**Short- and medium-chain fatty acids in the intestinal contents of untransplanted mice**

Intestinal fecal contents from healthy, untreated adult female mice were the naive reference in a study of microbial metabolites after bone marrow transplantation. Weighed contents were extracted and free fatty acids from two to eighteen carbons were quantified by targeted GC-MS against stable isotope-labelled standards.

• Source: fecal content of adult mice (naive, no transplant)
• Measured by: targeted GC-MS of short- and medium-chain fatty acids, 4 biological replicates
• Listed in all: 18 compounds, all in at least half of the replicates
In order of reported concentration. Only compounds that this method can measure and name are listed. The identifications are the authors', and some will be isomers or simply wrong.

• Acetic acid
• Palmitic acid
• Stearic acid
• Butyric acid
• Propionic acid
• FA 9:0
• Octanoic acid
• Lauric acid
• Heptadecanoic acid
• Hexanoic acid
• Myristic acid
• FA 13:0
• Valeric acid
• Pentadecanoic acid
• Undecanoic acid
• Heptanoic acid
• Isovaleric acid
• Decanoic acid

Acetic acid predominates, and butyric and propionic acid rank just below palmitic and stearic acid, reflecting fermentation of dietary fibre by gut bacteria. Acetic, propionic and butyric acid are the classic short-chain fatty acids of the colon.